== Arabidopsis thaliana GDSL esterase/lipase At3g48460 (At3g48460) ==

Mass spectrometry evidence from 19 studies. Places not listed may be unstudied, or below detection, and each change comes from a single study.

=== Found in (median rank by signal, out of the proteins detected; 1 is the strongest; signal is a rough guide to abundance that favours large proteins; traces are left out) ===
• leaf trichomes	#340 of 940 (1 study)
• leaf	#1400 of 3500 (2 studies, 770 to 1900)
• leaf epidermis	#1400 of 3700 (1 study)
• leaf epidermis (Arabidopsis thaliana with Fusarium graminearum)	#1500 of 3600 (1 study)
• seedling	#2200 of 6100 (5 studies, 770 to 4100)
• mature pollen	#1900 of 3700 (1 study)
• shoot	#3200 of 6100 (2 studies, 2600 to 3800)

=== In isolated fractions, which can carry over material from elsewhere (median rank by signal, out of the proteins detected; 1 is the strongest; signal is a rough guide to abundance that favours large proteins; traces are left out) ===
• hypocotyl, cytosol	#420 of 2900 (1 study)
• leaf, apoplastic fluid	#290 of 1300 (1 study)
• leaf apoplast, apoplastic fluid	#400 of 1400 (2 studies, 300 to 510)

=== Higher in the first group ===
• cold acclimation vs non-acclimated, in apoplastic cell wall-associated proteins extracted with CaCl2 from rosettes of Arabidopsis thaliana accession Col-0: 1.7x (n=4)

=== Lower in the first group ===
• 90 min twilight vs 0 min twilight in wild type, in rosettes of Arabidopsis thaliana Col-0 plants grown in 12 h light/12 h dark: 1.6x (n=4)
• imbibed (48 h) vs after-ripened seeds, monosomal fraction, in seeds of Arabidopsis thaliana accession Cvi-0: quantified only in Cvi AR mono (n=3)
• 24 h white light vs 0 h (etiolated), in whole seedlings of Arabidopsis thaliana Col-0 grown 3 days in the dark: 2.4x (n=3)
• 48 h white light vs 0 h (etiolated), in whole seedlings of Arabidopsis thaliana Col-0 grown 3 days in the dark: 4.3x (n=3)
• 72 h white light vs 0 h (etiolated), in whole seedlings of Arabidopsis thaliana Col-0 grown 3 days in the dark: 6.4x (n=3)
• 96 h white light vs 0 h (etiolated), in whole seedlings of Arabidopsis thaliana Col-0 grown 3 days in the dark: 6.5x (n=3)
• 150 mM NaCl for 2 days vs untreated, in Col-0, in seedlings of Arabidopsis thaliana Col-0: 1.8x (n=3)